PRPSAP2 (Phosphoribosyl pyrophosphate synthase-associated protein 2) in Sus scrofa [F1SB18]

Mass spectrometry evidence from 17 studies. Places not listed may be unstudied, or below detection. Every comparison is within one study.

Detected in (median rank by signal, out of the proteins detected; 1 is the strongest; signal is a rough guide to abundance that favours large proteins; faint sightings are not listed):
- airway leukocytes	no. 940 of 2400 (1 study)
- peripheral blood mononuclear cells	no. 1100 of 2800 (1 study)
- liver	no. 1700 of 5600 (1 study)
- pancreatic ductal organoids	no. 2000 of 8300 (1 study)
- pancreas	no. 1900 of 6500 (2 studies)
- lung lower lobe	no. 1500 of 3200 (1 study)
- lung	no. 1700 of 4200 (2 studies, 1600 to 1700)
- oocytes	no. 1100 of 1700 (1 study)
- kidney	no. 1600 of 3300 (1 study)
- lung	no. 1900 of 4600 (1 study)
- lung upper lobe	no. 1500 of 2900 (1 study)
- cerebral cortex	no. 1900 of 4600 (1 study)
- IPEC-J2 cells (Sus scrofa with Salmonella enterica)	no. 1300 of 2100 (1 study)
- IPEC-J2 cells	no. 1300 of 2000 (1 study)
- caudate nucleus	no. 2300 of 5100 (1 study)
- heart left ventricle	no. 2000 of 3500 (1 study)
- anterior pituitary cells	no. 2800 of 6400 (1 study)
- longissimus dorsi muscle	no. 2600 of 5100 (1 study)

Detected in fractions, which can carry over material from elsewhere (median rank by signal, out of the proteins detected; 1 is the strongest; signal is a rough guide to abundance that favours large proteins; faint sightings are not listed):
- liver, microsomes	no. 320 of 1600 (1 study)